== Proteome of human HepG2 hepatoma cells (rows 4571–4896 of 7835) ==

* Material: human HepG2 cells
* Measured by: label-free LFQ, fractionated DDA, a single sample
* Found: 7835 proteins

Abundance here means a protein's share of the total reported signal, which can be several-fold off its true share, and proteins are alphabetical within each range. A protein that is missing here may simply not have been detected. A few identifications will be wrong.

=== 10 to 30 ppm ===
Gene name	Protein id	Protein
ABCC6	O95255	ATP-binding cassette sub-family C member 6
AGR2	O95994	Anterior gradient protein 2 homolog
ALDH7A1	P49419	Alpha-aminoadipic semialdehyde dehydrogenase
ALG13	Q9NP73	UDP-N-acetylglucosamine transferase subunit ALG13
ARHGEF28	Q8N1W1	Rho guanine nucleotide exchange factor 28
ARID4A	P29374	AT-rich interactive domain-containing protein 4A
ARMC10	Q8N2F6	Armadillo repeat-containing protein 10
B2RCM3	B2RCM3	Calpain-2 catalytic subunit
B4DM67	B4DM67	cDNA FLJ59343, highly similar to Exportin-2
BAG5	Q9UL15	BAG family molecular chaperone regulator 5
BAIAP2L1	Q9UHR4	BAR/IMD domain-containing adapter protein 2-like 1
BDH1	Q02338	D-beta-hydroxybutyrate dehydrogenase, mitochondrial
BLOC1S5	Q8TDH9	Biogenesis of lysosome-related organelles complex 1 subunit 5
BRD1	Q86X06	BRD1 protein
BRD7	Q9NPI1	Bromodomain-containing protein 7
BTN2A1/BTN2A2	Q7KYR7	Butyrophilin subfamily 2 member A1
C15orf38-AP3S2	A0A0A6YYH1	Arpin
C1orf52	Q8N6N3	UPF0690 protein C1orf52
CASC3	O15234	Protein CASC3
CBLL1	Q75N03	E3 ubiquitin-protein ligase Hakai
CCDC97	Q96F63	Coiled-coil domain-containing protein 97
CCNT2	O60583	Cyclin-T2
CCNY	Q8ND76	Cyclin-Y
CD276	Q5ZPR3	CD276 antigen
CDC42EP1	Q00587	Cdc42 effector protein 1
CDKN2AIPNL	Q96HQ2	CDKN2AIP N-terminal-like protein
CDR2	Q01850	Cerebellar degeneration-related protein 2
CDYL	Q9Y232	Chromodomain Y-like protein
CENPVL2/CENPVL1/CENPVL3	P0DPI3	Centromere protein V-like protein 2
CGREF1	Q99674	Cell growth regulator with EF hand domain protein 1
CHMP2B	Q9UQN3	Charged multivesicular body protein 2b
CLSTN1	O94985	Calsyntenin-1
COX15	Q7KZN9	Heme A synthase COX15
CPQ	Q9Y646	Carboxypeptidase Q
CYFIP2	Q96F07	Cytoplasmic FMR1-interacting protein 2
CYP4F12	Q9HCS2	Cytochrome P450 4F12
DCAF16	Q9NXF7	DDB1- and CUL4-associated factor 16
DHPS	P49366	Deoxyhypusine synthase
DHX34	Q14147	Probable ATP-dependent RNA helicase DHX34
DMAC1	Q96GE9	Distal membrane-arm assembly complex protein 1
DNAJB14	Q8TBM8	DnaJ homolog subfamily B member 14
DNAJC16	Q9Y2G8	DnaJ homolog subfamily C member 16
DNASE2	O00115	Deoxyribonuclease-2-alpha
DPH1	Q9BZG8	2-(3-amino-3-carboxypropyl)histidine synthase subunit 1
DPH2	Q9BQC3	2-(3-amino-3-carboxypropyl)histidine synthase subunit 2
DSN1	Q9H410	Kinetochore-associated protein DSN1 homolog
DTNBP1	Q96EV8	Dysbindin
DVL2	O14641	Segment polarity protein dishevelled homolog DVL-2
DYRK1A	Q13627	Dual specificity tyrosine-phosphorylation-regulated kinase 1A
EDEM2	Q9BV94	ER degradation-enhancing alpha-mannosidase-like protein 2
EPM2AIP1	Q7L775	EPM2A-interacting protein 1
EYA3	Q99504	Protein phosphatase EYA3
FAM118A	Q9NWS6	Protein FAM118A
FAM118B	Q9BPY3	Protein FAM118B
FBXL18	Q96ME1	F-box/LRR-repeat protein 18
FGD4	Q96M96	FYVE, RhoGEF and PH domain-containing protein 4
FOXA1	P55317	Hepatocyte nuclear factor 3-alpha
FRY	Q5TBA9	Protein furry homolog
GAN	Q9H2C0	Gigaxonin
GDE1	Q9NZC3	Glycerophosphodiester phosphodiesterase 1
GNB1L	Q9BYB4	Guanine nucleotide-binding protein subunit beta-like protein 1
GOLPH3L	Q9H4A5	Golgi phosphoprotein 3-like
GPN1	Q9HCN4	GPN-loop GTPase 1
GPRC5C	Q9NQ84	G-protein coupled receptor family C group 5 member C
HERC2	O95714	E3 ubiquitin-protein ligase HERC2
HEXIM2	Q96MH2	Protein HEXIM2
HIGD2A	Q9BW72	HIG1 domain family member 2A, mitochondrial
HIP1	O00291	Huntingtin-interacting protein 1
HIRIP3	Q9BW71	HIRA-interacting protein 3
HSPA12A	O43301	Heat shock 70 kDa protein 12A
IAH1	Q2TAA2	Isoamyl acetate-hydrolyzing esterase 1 homolog
ISG20L2	Q9H9L3	Interferon-stimulated 20 kDa exonuclease-like 2
KDM3A	Q9Y4C1	Lysine-specific demethylase 3A
KHDC4	Q7Z7F0	KH homology domain-containing protein 4
KIF16B	Q96L93	Kinesin-like protein KIF16B
KIF3A	Q9Y496	Kinesin-like protein KIF3A
L3HYPDH	Q96EM0	Trans-3-hydroxy-L-proline dehydratase
LARP1B	Q659C4	La-related protein 1B
LIMD1	Q9UGP4	LIM domain-containing protein 1
LIN7A	O14910	Protein lin-7 homolog A
MAP7D1	Q3KQU3	MAP7 domain-containing protein 1
MAPK13	O15264	Mitogen-activated protein kinase 13
MAPK9	P45984	Mitogen-activated protein kinase 9
MAPKAPK2	P49137	MAP kinase-activated protein kinase 2
MED24	O75448	Mediator of RNA polymerase II transcription subunit 24
METTL5	Q9NRN9	rRNA N(6)-adenosine-methyltransferase METTL5
MFN1	Q8IWA4	Mitofusin-1
MICU2	Q8IYU8	Calcium uptake protein 2, mitochondrial
MRS2	Q9HD23	Magnesium transporter MRS2 homolog, mitochondrial
MTA3	Q9BTC8	Metastasis-associated protein MTA3
MTRR	Q9UBK8	Methionine synthase reductase
MYO5B	Q9ULV0	Unconventional myosin-Vb
NAV2	Q8IVL1	Neuron navigator 2
NCBP2AS2	Q69YL0	Protein NCBP2AS2
NCOA7	H0UI55	
ND1	A0A0G2UNI1	NADH-ubiquinone oxidoreductase chain 1
NDUFV3	P56181	NADH dehydrogenase [ubiquinone] flavoprotein 3, mitochondrial
NECAP1	Q8NC96	Adaptin ear-binding coat-associated protein 1
NEDD4	A0A024R5S9	
NEK7	Q8TDX7	Serine/threonine-protein kinase Nek7
NFRKB	Q6P4R8	Nuclear factor related to kappa-B-binding protein
NKTR	P30414	NK-tumor recognition protein
NLRX1	Q86UT6	NLR family member X1
NOL12	Q9UGY1	Nucleolar protein 12
NUDT2	P50583	Bis(5'-nucleosyl)-tetraphosphatase [asymmetrical]
OSBPL10	Q9BXB5	Oxysterol-binding protein-related protein 10
OSMR	Q99650	Oncostatin-M-specific receptor subunit beta
OTUD6B	Q8N6M0	Deubiquitinase OTUD6B
PALM3	A6NDB9	Paralemmin-3
PCBD2	Q9H0N5	Pterin-4-alpha-carbinolamine dehydratase 2
PDCD2L	Q9BRP1	Programmed cell death protein 2-like
PEX13	Q92968	Peroxisomal membrane protein PEX13
PGPEP1	Q9NXJ5	Pyroglutamyl-peptidase 1
PIEZO1	Q92508	Piezo-type mechanosensitive ion channel component 1
PIK3C3	Q8NEB9	Phosphatidylinositol 3-kinase catalytic subunit type 3
PKN1	Q16512	Serine/threonine-protein kinase N1
PLPP6	Q8IY26	Polyisoprenoid diphosphate/phosphate phosphohydrolase PLPP6
PLXNA1	Q9UIW2	Plexin-A1
PNISR	Q8TF01	Arginine/serine-rich protein PNISR
PPFIBP2	Q8ND30	Liprin-beta-2
PPHLN1	F8W6A0	Periphilin 1
PPP1R12C	Q9BZL4	Protein phosphatase 1 regulatory subunit 12C
PPP2R5A	Q15172	Serine/threonine-protein phosphatase 2A 56 kDa regulatory subunit alpha isoform
PPTC7	Q8NI37	Protein phosphatase PTC7 homolog
PRKAB1	Q9Y478	5'-AMP-activated protein kinase subunit beta-1
PRKAB2	O43741	5'-AMP-activated protein kinase subunit beta-2
PRMT6	Q96LA8	Protein arginine N-methyltransferase 6
PRSS8	Q16651	Prostasin
PSEN1	P49768	Presenilin-1
PSMG3	Q9BT73	Proteasome assembly chaperone 3
PTGR2	Q8N8N7	Prostaglandin reductase 2
RAB12	A0A3B3ITT1	Ras-related protein Rab-12
RAB15	P59190	Ras-related protein Rab-15
RAB20	Q9NX57	Ras-related protein Rab-20
RAB27A	P51159	Ras-related protein Rab-27A
RAI1	Q7Z5J4	Retinoic acid-induced protein 1
RAPGEF6	Q8TEU7	Rap guanine nucleotide exchange factor 6
RECQL5	O94762	ATP-dependent DNA helicase Q5
REEP3	Q6NUK4	Receptor expression-enhancing protein 3
RFT1	Q96AA3	Man(5)GlcNAc(2)-PP-dolichol translocation protein RFT1
RIOK3	O14730	Serine/threonine-protein kinase RIO3
RNASEH2C	Q8TDP1	Ribonuclease H2 subunit C
RNF123	Q5XPI4	E3 ubiquitin-protein ligase RNF123
RP9	Q8TA86	Retinitis pigmentosa 9 protein
RREB1	Q92766	Ras-responsive element-binding protein 1
RSBN1	Q5VWQ0	Lysine-specific demethylase 9
RSBN1L	Q6PCB5	Lysine-specific demethylase RSBN1L
RXRB	P28702	Retinoic acid receptor RXR-beta
SAC3D1	A6NKF1	SAC3 domain-containing protein 1
SCRN2	Q96FV2	Secernin-2
SEMA4C	Q9C0C4	Semaphorin-4C
SERINC5	Q86VE9	Serine incorporator 5
SERPINE2	B4DMR3	
SFXN5	Q8TD22	Sideroflexin-5
SIPA1L2	Q9P2F8	Signal-induced proliferation-associated 1-like protein 2
SLC11A2	P49281	Natural resistance-associated macrophage protein 2
SLC35E1	Q96K37	Solute carrier family 35 member E1
SLC4A2	P04920	Anion exchange protein 2
SLC6A9	P48067	Sodium- and chloride-dependent glycine transporter 1
SNX30	Q5VWJ9	Sorting nexin-30
STARD7	Q9NQZ5	StAR-related lipid transfer protein 7, mitochondrial
STK38	Q15208	Serine/threonine-protein kinase 38
STX10	O60499	Syntaxin-10
STX16	O14662	Syntaxin-16
STX17	P56962	Syntaxin-17
TADA2B	Q86TJ2	Transcriptional adapter 2-beta
TAF1C	Q15572	TATA box-binding protein-associated factor RNA polymerase I subunit C
TAF6L	Q9Y6J9	TAF6-like RNA polymerase II p300/CBP-associated factor-associated factor 65 kDa subunit 6L
TBX3	O15119	T-box transcription factor TBX3
TDRD7	Q8NHU6	Tudor domain-containing protein 7
TDRKH	Q9Y2W6	Tudor and KH domain-containing protein
TEX2	Q8IWB9	Testis-expressed protein 2
TMBIM6	P55061	Bax inhibitor 1
TMED3	Q9Y3Q3	Transmembrane emp24 domain-containing protein 3
TMEM106B	Q9NUM4	Transmembrane protein 106B
TMEM38B	Q9NVV0	Trimeric intracellular cation channel type B
TMEM70	Q9BUB7	Transmembrane protein 70, mitochondrial
TNRC6B	Q9UPQ9	Trinucleotide repeat-containing gene 6B protein
TOMM40L	Q969M1	Mitochondrial import receptor subunit TOM40B
TPRKB	Q9Y3C4	EKC/KEOPS complex subunit TPRKB
TRADD	Q15628	Tumor necrosis factor receptor type 1-associated DEATH domain protein
TRAF4	Q9BUZ4	TNF receptor-associated factor 4
TRAPPC11	Q7Z392	Trafficking protein particle complex subunit 11
TRIM26	Q12899	Tripartite motif-containing protein 26
TUBA4A	P68366	Tubulin alpha-4A chain
TUBGCP4	Q9UGJ1	Gamma-tubulin complex component 4
TVP23B/TVP23C	Q9NYZ1	Golgi apparatus membrane protein TVP23 homolog B
TYW5	A2RUC4	tRNA wybutosine-synthesizing protein 5
UBE2G1	P62253	Ubiquitin-conjugating enzyme E2 G1
UHRF1	Q96T88	E3 ubiquitin-protein ligase UHRF1
USP16	Q9Y5T5	Ubiquitin carboxyl-terminal hydrolase 16
VPS37A	Q8NEZ2	Vacuolar protein sorting-associated protein 37A
WAC	Q9BTA9	WW domain-containing adapter protein with coiled-coil
WASHC3	Q9Y3C0	WASH complex subunit 3
WDR59	Q6PJI9	GATOR2 complex protein WDR59
WNK2	Q9Y3S1	Serine/threonine-protein kinase WNK2
XIAP	P98170	E3 ubiquitin-protein ligase XIAP
XRCC4	Q13426	DNA repair protein XRCC4
YEATS4	O95619	YEATS domain-containing protein 4
YIPF1	Q9Y548	Protein YIPF1
YTHDF1	Q9BYJ9	YTH domain-containing family protein 1
ZCCHC2	Q9C0B9	Zinc finger CCHC domain-containing protein 2

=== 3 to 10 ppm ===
Gene name	Accession	Description
ACTN4	K7EJH8	
ACTR5	Q9H9F9	Actin-related protein 5
ADCY9	O60503	Adenylate cyclase type 9
AOX1	Q06278	Aldehyde oxidase
APAF1	O14727	Apoptotic protease-activating factor 1
ARMC8	Q8IUR7	Armadillo repeat-containing protein 8
ATP6V0A2	Q9Y487	V-type proton ATPase 116 kDa subunit a 2
ATXN3	P54252	Ataxin-3
B4GALT5	O43286	Beta-1,4-galactosyltransferase 5
BAG4	O95429	BAG family molecular chaperone regulator 4
BARGIN	Q6ZT62	Bargin
BLM	P54132	RecQ-like DNA helicase BLM
BORCS7	Q96B45	BLOC-1-related complex subunit 7
C8orf33	Q9H7E9	UPF0488 protein C8orf33
CAMLG	P49069	Guided entry of tail-anchored proteins factor CAMLG
CASP2	P42575	Caspase-2
CDC42EP4	Q9H3Q1	Cdc42 effector protein 4
CENTG1	A0A024RB55	
CEP152	O94986	Centrosomal protein of 152 kDa
CIAO2A	Q9H5X1	Cytosolic iron-sulfur assembly component 2A
CIAO3	Q9H6Q4	Cytosolic iron-sulfur assembly component 3
CLCN6	P51797	H(+)/Cl(-) exchange transporter 6
CLMN	Q96JQ2	Calmin
CLN5	O75503	Bis(monoacylglycero)phosphate synthase CLN5
CNTRL	Q7Z7A1	Centriolin
CREB1	P16220	Cyclic AMP-responsive element-binding protein 1
CRYZL1	O95825	Quinone oxidoreductase-like protein 1
CTIF	O43310	CBP80/20-dependent translation initiation factor
CTSL	P07711	Procathepsin L
CTU2	Q2VPK5	Cytoplasmic tRNA 2-thiolation protein 2
DAAM1	Q9Y4D1	Disheveled-associated activator of morphogenesis 1
DAPK1	P53355	Death-associated protein kinase 1
DAXX	Q9UER7	Death domain-associated protein 6
DDX59	Q5T1V6	Probable ATP-dependent RNA helicase DDX59
DENND1A	Q8TEH3	DENN domain-containing protein 1A
DHFR	P00374	Dihydrofolate reductase
DNAJB4	Q9UDY4	DnaJ homolog subfamily B member 4
DOCK1	Q14185	Dedicator of cytokinesis protein 1
DTX3L	Q8TDB6	E3 ubiquitin-protein ligase DTX3L
EHBP1L1	Q8N3D4	EH domain-binding protein 1-like protein 1
EIF4ENIF1	Q9NRA8	Eukaryotic translation initiation factor 4E transporter
ENPP3	O14638	Ectonucleotide pyrophosphatase/phosphodiesterase family member 3
FAM133B/FAM133A	Q5BKY9	Protein FAM133B
FARP2	O94887	FERM, ARHGEF and pleckstrin domain-containing protein 2
FIBP	O43427	Acidic fibroblast growth factor intracellular-binding protein
FITM2	Q8N6M3	Acyl-coenzyme A diphosphatase FITM2
FSAF1	Q8NDD1	40S small subunit processome assembly factor 1
FYCO1	Q9BQS8	FYVE and coiled-coil domain-containing protein 1
GABPB1	Q06547	GA-binding protein subunit beta-1
GOSR2	O14653	Golgi SNAP receptor complex member 2
GPALPP1	Q8IXQ4	GPALPP motifs-containing protein 1
HDAC8	Q9BY41	Histone deacetylase 8
HIRA	P54198	Protein HIRA
HPS6	Q86YV9	BLOC-2 complex member HPS6
HSP90AA4P	Q58FG1	Putative heat shock protein HSP 90-alpha A4
INIP	Q9NRY2	SOSS complex subunit C
JAG1	P78504	Protein jagged-1
LMTK2	Q8IWU2	Serine/threonine-protein kinase LMTK2
LRCH3	Q96II8	DISP complex protein LRCH3
MAP3K2	Q9Y2U5	Mitogen-activated protein kinase kinase kinase 2
MAPK8	B5BUB8	Mitogen-activated protein kinase
MEN1	O00255	Menin
MICU1	Q9BPX6	Calcium uptake protein 1, mitochondrial
MIF4GD	A9UHW6	MIF4G domain-containing protein
MYH16	Q9H6N6	Putative uncharacterized protein MYH16
N4BP1	O75113	NEDD4-binding protein 1
NAA30	Q147X3	N-alpha-acetyltransferase 30
NCAPG2	Q86XI2	Condensin-2 complex subunit G2
NCDN	Q9UBB6	Neurochondrin
NCKIPSD	Q9NZQ3	NCK-interacting protein with SH3 domain
NDUFA11	Q86Y39	NADH dehydrogenase [ubiquinone] 1 alpha subcomplex subunit 11
NFATC2IP	Q8NCF5	NFATC2-interacting protein
NSD2	O96028	Histone-lysine N-methyltransferase NSD2
OSGEPL1	Q9H4B0	tRNA N6-adenosine threonylcarbamoyltransferase, mitochondrial
PACS1	Q6VY07	Phosphofurin acidic cluster sorting protein 1
PALMD	Q9NP74	Palmdelphin
PARP2	Q9UGN5	Poly [ADP-ribose] polymerase 2
PCGF6	Q9BYE7	Polycomb group RING finger protein 6
PDZD11	Q5EBL8	PDZ domain-containing protein 11
PDZD8	Q8NEN9	PDZ domain-containing protein 8
PHF14	O94880	PHD finger protein 14
PHYHD1	Q5SRE7	Phytanoyl-CoA dioxygenase domain-containing protein 1
PIK3R1	P27986	Phosphatidylinositol 3-kinase regulatory subunit alpha
PIP4K2A	P48426	Phosphatidylinositol 5-phosphate 4-kinase type-2 alpha
POLA2	Q14181	DNA polymerase alpha subunit B
PPP2R5C	Q13362	Serine/threonine-protein phosphatase 2A 56 kDa regulatory subunit gamma isoform
PRMT7	Q9NVM4	Protein arginine N-methyltransferase 7
PRODH2	Q9UF12	Hydroxyproline dehydrogenase
PTAR1	Q7Z6K3	Protein prenyltransferase alpha subunit repeat-containing protein 1
RAB11FIP5	Q9BXF6	Rab11 family-interacting protein 5
RBM38	Q9H0Z9	RNA-binding protein 38
RBMX2	Q9Y388	RNA-binding motif protein, X-linked 2
REEP4	Q9H6H4	Receptor expression-enhancing protein 4
RIDA	P52758	2-iminobutanoate/2-iminopropanoate deaminase
RIPOR1	Q6ZS17	Rho family-interacting cell polarization regulator 1
SDCBP	O00560	Syntenin-1
SETD2	Q9BYW2	Histone-lysine N-methyltransferase SETD2
SEZ6L2	Q6UXD5	Seizure 6-like protein 2
SLC25A17	O43808	Peroxisomal membrane protein PMP34
SLC37A1	P57057	Glucose-6-phosphate exchanger SLC37A1
STBD1	O95210	Starch-binding domain-containing protein 1
SUDS3	Q9H7L9	Sin3 histone deacetylase corepressor complex component SDS3
TAF1/TAF1L	P21675	Transcription initiation factor TFIID subunit 1
TASOR2	Q5VWN6	Protein TASOR 2
TAX1BP3	O14907	Tax1-binding protein 3
TERF2	Q15554	Telomeric repeat-binding factor 2
TFPI	P10646	Tissue factor pathway inhibitor
TMEM59	Q9BXS4	Transmembrane protein 59
TMEM87B	Q96K49	Transmembrane protein 87B
TSC22D4	Q9Y3Q8	TSC22 domain family protein 4
TSPYL1	Q9H0U9	Testis-specific Y-encoded-like protein 1
UBE2A	P49459	Ubiquitin-conjugating enzyme E2 A
UBE2J1	Q9Y385	Ubiquitin-conjugating enzyme E2 J1
UNK	Q9C0B0	RING finger protein unkempt homolog
USE1	Q9NZ43	Vesicle transport protein USE1
VAMP2	P63027	Vesicle-associated membrane protein 2
WASF1	Q92558	Actin-binding protein WASF1
WDR89	Q96FK6	WD repeat-containing protein 89
WRN	Q14191	Bifunctional 3'-5' exonuclease/ATP-dependent helicase WRN
YPEL5	P62699	Protein yippee-like 5
ZFC3H1	O60293	Zinc finger C3H1 domain-containing protein
ZHX2	Q9Y6X8	Zinc fingers and homeoboxes protein 2
ZNF143	P52747	Zinc finger protein 143
ZNF518A	Q6AHZ1	Zinc finger protein 518A